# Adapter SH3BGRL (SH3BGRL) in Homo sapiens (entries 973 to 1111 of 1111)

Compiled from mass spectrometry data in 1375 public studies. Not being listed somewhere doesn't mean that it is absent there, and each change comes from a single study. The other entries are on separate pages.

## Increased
• ZNF217 knockout vs wild type [human RC-K8 lymphoma cell clones]: 1.5x (n=4)
• STAU1 knockdown vs control [human RD embryonal rhabdomyosarcoma cells]: 1.9x (n=3)
• blood frozen at -80 °C for 21 days vs fresh, ultracentrifuged vesicles [erythrocyte membrane vesicles from human donor erythrocytes, purified by ultracentrifugation on a citrate cushion]: 12x (n=3)
• day 3 vs day 0 of neuronal induction, 2D culture [human ReNcell neural stem cells differentiated into neurons]: 2.2x (n=2)
• day 8 vs day 0 of neuronal induction, 2D culture [human ReNcell neural stem cells differentiated into neurons]: 3.4x (n=2)
• day 18 vs day 0 of neuronal induction, 2D culture [human ReNcell neural stem cells differentiated into neurons]: 3.6x (n=2)
• palbociclib 6 days vs 2 days [human RPE1 cells arrested in G1 with palbociclib]: 1.7x (n=3)
• differentiation for 10 days vs undifferentiated, wild type [human SH-SY5Y neuroblastoma cells]: 1.9x (n=3)
• 3D culture vs 2D culture [human SK-HEP-1 hepatocellular carcinoma cells]: 1.7x (n=4)
• leiomyosarcoma vs undifferentiated pleomorphic sarcoma [formalin-fixed paraffin-embedded soft tissue sarcoma tumours from patients]: 3.4x (n=10)
• 8 days vs 0 min of differentiation [human pluripotent stem cells differentiating into cerebral organoids]: 1.7x (n=4)
• MZ1-resistant vs parental [human SUM159 breast cancer cells]: 1.7x (n=4)
• postoperative leakage vs no leakage, day 3 after surgery [postoperative abdominal drain fluid from patients after pancreatic surgery]: 1.6x (n=14)
• SW620 vs SW480 cells [human SW620 colorectal adenocarcinoma cells vs human SW480 colorectal adenocarcinoma cells]: 1.9x (n=3)
• Sjögren's syndrome dry eye vs healthy subjects [tear fluid collected on Schirmer strips from human adults]: 2x (n=6)
• early-onset Alzheimer's disease vs age-matched cognitively unimpaired younger controls [post-mortem middle temporal lobe grey matter from human donors]: 3.7x (n=11)
• PMA-differentiated M0 macrophages vs undifferentiated THP-1 monocytes [PMA-differentiated human THP-1 macrophages vs human THP-1 cells]: 1.5x (n=3)
• 2% DMSO vs N2B27 medium without DMSO [human naive pluripotent stem cells differentiated in 2D culture toward trophectoderm]: 1.5x
• CKD stage 5 vs healthy controls [urine of adult people]: 60x (n=6)
• CKD stage 5 vs CKD stage 1 [urine of adult people]: 110x (n=9)
• recipients 4 weeks after transplantation vs donors before transplantation [urine of people in living kidney transplantation]: 4.9x (n=23)
• reconditioning with whole blood vs decellularized [tissue-engineered human veins]: 4.9x (n=15)

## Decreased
• 22Rv1 prostate cancer cells vs benign RWPE-1 cells, both in MEM [human 22Rv1 prostate cancer cells vs human RWPE-1 benign prostate epithelial cells]: 1.8x (n=3)
• NS1 G184R vs NS1 G184 virus (dsRNA-binding mutant, F103/M106 background) [human A549 cells]: 1.6x (n=6)
• myelomeningocele vs healthy fetuses [amniotic fluid supernatant from human fetal pregnancies]: 1.5x (n=18)
• EBV infection (4 days) vs uninfected [primary B cells isolated from human peripheral blood and cultured]: 3x (n=3)
• EBV infection (7 days) vs uninfected [primary B cells isolated from human peripheral blood and cultured]: 2.7x (n=3)
• EBV infection (14 days) vs uninfected [primary B cells isolated from human peripheral blood and cultured]: 2.5x (n=3)
• EBV infection (28 days) vs uninfected [primary B cells isolated from human peripheral blood and cultured]: 2.3x (n=3)
• prototypic OROV BeAn infection vs mock [brain organoids derived from human induced pluripotent stem cells]: 1.6x (n=3)
• novel reassortant OROV infection vs mock [brain organoids derived from human induced pluripotent stem cells]: 1.6x (n=3)
• alpha variant SARS-CoV-2 (7 days) vs not infected [human Calu-3 lung adenocarcinoma cells]: 1.4x (n=3)
• primary colorectal cancer tumour vs normal colon tissue [formalin-fixed paraffin-embedded tissue from colorectal cancer patients]: 1.5x (n=16)
• IKKα knockout vs wild type [human colorectal cancer patient-derived organoid cells]: 1.8x (n=3)
• rosiglitazone vs solvent control [adipocytes differentiated in culture from stromal vascular fraction cells of human subcutaneous adipose tissue]: 1.8x (n=7)
• UVA irradiation (7 days) vs unirradiated [primary normal human epidermal keratinocytes (NHEK) expanded in culture]: quantified only in control 7 d (n=3)
• DRESS vs healthy skin [pan-cytokeratin-positive keratinocytes laser-microdissected from FFPE skin biopsies of people]: 1.6x (n=5)
• toxic epidermal necrolysis vs healthy skin [pan-cytokeratin-positive keratinocytes laser-microdissected from FFPE skin biopsies of people]: 2.5x (n=5)
• BRG1 knockout after 8 months vs early time point [human HCT116 colorectal cancer cells]: 1.7x (n=2)
• ATP5MG-tFT expression vs no fusion protein [human HEK293 Flp-In T-REx cells]: quantified only in no fusion (n=4)
• ATP5MG-tFT vs ILE-Deg-tFT expression [human HEK293 Flp-In T-REx cells]: quantified only in ILE-Deg-tFT (n=4)
• hypoxia (1% O2, 1 week) vs normoxia (21% O2) [human HEK293 wild-type cells]: 1.6x (n=3)
• MG132 vs DMSO in complete medium [human HEK293T cells]: 1.9x (n=4)
• MG132 vs DMSO in cysteine-free medium [human HEK293T cells]: 2.3x (n=4)
• PNPLA3-I148M vs wild-type PNPLA3 [human Hep3B hepatoma cells with endogenous PNPLA3 (HiBiT-tagged)]: 3.1x (n=8)
• PNPLA3-I148M vs wild-type PNPLA3, both treated with oleic acid for 16 h [human Hep3B hepatoma cells with endogenous PNPLA3 (HiBiT-tagged)]: 1.5x (n=8)
• JMJD5 knockout vs wild type [human HepG2 cells]: 1.6x (n=3)
• HCMV infection (72 h) vs mock, in wild-type cells [human HFF-1 foreskin fibroblasts]: 1.9x (n=4)
• MG132 (from 2 h after infection) vs no MG132, in vaccinia virus infection at 12 h [human HFFF-TERT fibroblasts]: 1.5x (n=3)
• narciclasine (24 h) vs DMSO [human HMC3 microglial cells]: 2x (n=3)
• Torin2 (24 h) vs DMSO [human HMC3 microglial cells]: 2.5x (n=3)
• 50 µM mitragynine (24 h) vs DMSO vehicle [human HT-29 colorectal adenocarcinoma cells]: 1.9x (n=5)
• ATG12 knockout vs wild type [day-12 induced neurons derived from human H9 embryonic stem cells]: 1.4x (n=3)
• iPSC 201B7 vs parental dermal fibroblasts [human induced pluripotent stem cells 201B7 vs human dermal fibroblasts HDF1388 in culture]: 3.7x (n=3)
• aneurysm tissue without thrombus vs control aorta [infrarenal abdominal aorta tissue from human adults]: 2.6x (n=5)
• day 3 of neuronal differentiation vs undifferentiated iPSCs [human KOLF2.1J iPSCs differentiated into neurons in culture]: 1.5x (n=5)
• day 5 vs day 0 of doxycycline-induced NGN3 differentiation [human NGN3-inducible iPSC-derived neurons (NGN3m line) differentiated in culture]: 2.9x (n=3)
• day 5 vs day 3 of doxycycline-induced NGN3 differentiation [human NGN3-inducible iPSC-derived neurons (NGN3m line) differentiated in culture]: 3.5x (n=3)
• HSV-1 (MOI 0.1, 5 days) vs mock infection [human iPSC-derived (KOLF2.1J) neurons differentiated for 21 days]: 1.5x (n=3)
• HSV-1 (MOI 1, 5 days) vs mock infection [human iPSC-derived (KOLF2.1J) neurons differentiated for 21 days]: 2.6x (n=3)
• day 4 of differentiation vs day 0 iPSCs [human Ff-I01 iPSCs differentiated into hepatocyte-like cells in 2D culture]: 2.7x (n=2)
• day 7 of differentiation vs day 0 iPSCs [human Ff-I01 iPSCs differentiated into hepatocyte-like cells in 2D culture]: 7.2x (n=3)
• day 9 of differentiation vs day 0 iPSCs [human Ff-I01 iPSCs differentiated into hepatocyte-like cells in 2D culture]: 4.6x (n=3)
• day 11 of differentiation vs day 0 iPSCs [human Ff-I01 iPSCs differentiated into hepatocyte-like cells in 2D culture]: 4x (n=3); this study has 3 more such comparisons
• activation for 18 h vs unstimulated [human Jurkat T cells]: 1.5x (n=3)
• chronic BRAF-inhibitor resistant vs parental, both DMSO-treated [human K029A melanoma cells]: 3.7x (n=3)
• imatinib-resistant ImR vs parental K562, both drug-free [human K562 chronic myeloid leukemia cells and their imatinib-resistant derivative ImR]: 1.7x (n=4)
• hepatocellular carcinoma vs intrahepatic cholangiocarcinoma on normal liver [fresh-frozen tumour tissue from patients with liver or bile duct cancers]: 3x (n=6)
• co-culture with MDA-MB-231 cells (24 h, Transwell) vs culture alone [human MCF7 breast cancer cells]: 1.4x (n=3)
• tamoxifen-resistant (TAMR) vs parental, both serum-starved and unstimulated [human MCF7 breast cancer cells]: 1.9x (n=3)
• BMH-21 (18 h) vs untreated [human MDA-MB-231 breast cancer cells]: 1.8x (n=5)
• KANSL2 overexpression vs empty-vector control [human NCI-H929 multiple myeloma cells]: 1.3x (n=4)
• 5 uM brequinar (24 h) vs DMSO [human PaTu-8902 pancreatic cancer cells]: 1.3x (n=3)
• 500 nM brequinar (7 days) vs DMSO [human PaTu-8902 pancreatic cancer cells]: 1.4x (n=3)
• 48 h after enzymatic dissociation vs undissociated monolayer [human induced pluripotent stem cell-derived retinal pigment epithelium monolayers]: 1.7x (n=3)
• palbociclib alone (enlarged) vs palbociclib plus Torin1 for 6 days [human RPE1 cells arrested in G1 with palbociclib]: 1.3x (n=3)
• enlarged cells vs contact-inhibited cells, both in palbociclib for 6 days [human RPE1 cells arrested in G1 with palbociclib]: 1.7x (n=3)
• 2 days after wounding vs 1 day after wounding [full-thickness skin biopsies from leg wounds of healthy older adults]: 1.3x (n=14)
• 7 days after wounding vs 1 day after wounding [full-thickness skin biopsies from leg wounds of healthy older adults]: 1.7x (n=14)
• MPP8 knockout vs non-targeting control [human SK-N-BE2 neuroblastoma cells expressing Cas9]: quantified only in NTC control (n=3)
• chronic vs acute stimulation at day 8 [in vitro stimulated primary human T cells]: 3.5x (n=3)
• 20 nm ammonium gold nanoparticles (15 µg/mL, 24 h) vs untreated [undifferentiated human THP-1 monocytic cells]: 1.5x (n=3)
• Semliki Forest virus infection vs mock [human THP-1 cells]: 1.5x (n=4)
• M1 polarisation (IFN-γ and LPS) vs unpolarised M0 [serum-free conditioned medium from PMA-differentiated human THP-1 macrophages]: 2.5x (n=3)
• squamous cell carcinoma vs basal cell carcinoma [tumour interstitial fluid from human skin tumour biopsies]: 1.6x (n=7)
• CPSF6 knockdown vs non-silencing control, both at 39 °C [human U-2 OS osteosarcoma cells]: 1.6x (n=4)
• etoposide-resistant WERI-ETOR vs parental WERI-RB1 [human WERI-RB1 retinoblastoma cells]: 7.4x (n=5)

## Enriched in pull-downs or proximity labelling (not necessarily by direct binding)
• FLAG-BGRL pull-down vs empty vector [anti-FLAG pull-downs from human HCT116 cells]: 14x (n=6)
• APEX2-ULK1 vs APEX2 alone, both with non-targeting siRNA [APEX2 proximity-labelling streptavidin pull-downs from human HEK293 Flp-In T-REx cells]: 3.5x (n=3)
• APEX2-ULK1 vs APEX2 alone, both with FIP200 siRNA [APEX2 proximity-labelling streptavidin pull-downs from human HEK293 Flp-In T-REx cells]: 3x (n=3)
• FLAG-BGRL pull-down vs empty vector [anti-FLAG pull-downs from human HKE3 cells]: 18x (n=8)
• 3D spheroids (tumor-initiating cell enriched) vs 2D culture [human L3.6pl pancreatic cancer cells]: 1.4x (n=2)
• 3D spheres enriched for cancer stem cells vs adherent 2D culture [primary high-grade serous ovarian cancer cells derived from patient ascites and cultured ex vivo]: 2x (n=10)

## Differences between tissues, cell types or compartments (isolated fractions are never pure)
• embryonal carcinoma cells vs foreskin fibroblasts [Homo sapiens]: 3x lower (n=3)
• primary adipocytes vs stromal vascular fraction [Homo sapiens]: 3x lower (n=7)
• anion exchange late peak vs protein extract [guanidine-HCl extracts of thoracic aortic aneurysm tissue from patients]: quantified only in Protein extract (n=3)
• anion exchange early peak vs protein extract [guanidine-HCl extracts of thoracic aortic aneurysm tissue from patients]: quantified only in Protein extract (n=3)
• heparin cation exchange peak vs protein extract [guanidine-HCl extracts of thoracic aortic aneurysm tissue from patients]: quantified only in Protein extract (n=4)
• density fraction 4 (endo-lysosomal-enriched EVs) vs fraction 1 (plasma membrane-enriched EVs) [extracellular vesicles isolated by density gradient from postmortem brain tissue of individuals with Alzheimer's disease]: 1.8x lower (n=8)
• density fraction 7 (mitochondria-enriched EVs) vs fraction 4 (endo-lysosomal-enriched EVs) [extracellular vesicles isolated by density gradient from postmortem brain tissue of individuals with Alzheimer's disease]: 1.6x lower (n=8)
• density fraction 8 vs fraction 1 [extracellular vesicles isolated by density gradient from postmortem brain tissue of individuals with Alzheimer's disease]: 2.9x lower (n=5)
• immune-enriched vs tumor-enriched cellular neighborhood [archival FFPE triple-negative breast cancer tissue, laser-microdissected cellular neighborhoods]: 2.4x higher (n=4)
• nucleus vs cytosol, resting cells [Homo sapiens CD4+ T cells]: 7.2x lower (n=3)
• membrane/organelle fraction vs cytosol, resting cells [Homo sapiens CD4+ T cells]: 4.3x lower (n=3)
• CD8+ T cells vs B cells [Homo sapiens]: 4.3x lower (n=4)
• isolated cerebral vessels vs bulk cortical tissue [cortical brain tissue of healthy adult humans]: 11x lower (n=4)
• cortical plate vs ventricular zone [microdissected layers of human developing neocortex]: 3.5x lower (n=4, technical repeats)
• cultured fibroblasts vs cultured keratinocytes [Homo sapiens]: 5.2x higher (n=5)
• embryonic stem cells vs foreskin fibroblasts [Homo sapiens]: 2.1x lower (n=3)
• fibroblasts vs iPSCs [Homo sapiens]: 2.1x higher (n=3)
• nuclear vs cytoplasmic fraction, mock-infected [Homo sapiens foreskin fibroblasts]: 10x lower (n=3)
• nuclear fraction vs cytoplasmic fraction [Homo sapiens HEK293F cells]: quantified only in cytoplasm input (n=4)
• microsomes vs cell lysate [human HEK293T cells expressing cleavable epitope-tagged REEP5]: 1.8x lower (n=3)
• microsomes vs cell lysate [human HEK293T cells expressing cleavable epitope-tagged SEC61b]: 1.7x lower (n=3)
• hepatic stellate cells vs hepatocytes [Homo sapiens]: 9.6x higher (n=3)
• HepG2 cells vs PH5CH hepatocytes [Homo sapiens]: 4.3x lower (n=3)
• HT-29 cells vs iPSCs [Homo sapiens]: 1.6x lower (n=3)
• Huh-7 Lunet hepatoma cells vs HEK293 cells [Homo sapiens]: quantified only in HEK293 (n=4)
• HUVECs vs iPSCs [Homo sapiens]: 3x higher (n=3)
• hiPS cells vs HEK293 cells, both carrying inducible KRAB-dCas9 [Homo sapiens]: 2.4x higher (n=3)
• neurites vs somata, wild-type ZNF804A [Homo sapiens iPSC-derived cortical neurons]: 1.7x higher (n=5)
• KURAMOCHI vs NIHOVCAR3 cells [Homo sapiens]: 2.5x higher (n=6)
• KURAMOCHI vs CAOV3 cells [Homo sapiens]: 1.8x higher (n=6)
• liver sinusoidal endothelial cells vs hepatocytes [Homo sapiens]: 6.4x higher (n=3)
• blood vessels vs alveoli [laser-microdissected formalin-fixed paraffin-embedded lung sections from people with idiopathic pulmonary fibrosis]: 2.8x higher (n=3)
• MCF-7 vs HEK293 cells [Homo sapiens]: 8.4x higher (n=3)
• monocytes vs CD8+ T cells [Homo sapiens]: 5.4x higher (n=4)
• nucleus vs cytosol [human neural stem cells]: 2.5x lower (n=4)
• hSYN1::dTomato+ neurons vs SOX2::EGFP+ progenitors at day 40 [Homo sapiens]: 2x lower (n=3)
• hSYN1::dTomato+ neurons vs SOX2::EGFP+ progenitors at day 60 [Homo sapiens]: 2x lower (n=3)
• hSYN1::dTomato+ neurons vs SOX2::EGFP+ progenitors at day 90 [Homo sapiens]: 1.9x lower (n=3)
• hSYN1::dTomato+ neurons vs SOX2::EGFP+ progenitors at day 120 [Homo sapiens]: 1.5x lower (n=3)
• stroma vs tumor epithelium [Homo sapiens]: 2x higher (n=15)
• red blood cells vs dermal interstitial fluid [Homo sapiens]: 3.1x higher (n=5)
• RKO cells vs iPSCs [Homo sapiens]: 1.9x lower (n=3)
• skull vs pelvis [Homo sapiens]: 1.5x higher (n=15)
• U-937 cells vs Jurkat cells [Homo sapiens]: 2.6x higher (n=3, technical repeats)
• white matter vs cortex in control brain [laser-microdissected formalin-fixed post-mortem human brain tissue]: 2x higher (n=3)

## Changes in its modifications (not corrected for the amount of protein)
• K17 acetylation (O75368): HDAC3 knockout with catalytically inactive HDAC3 vs wild type [human HAP1 cells]: 1.7x lower (n=3)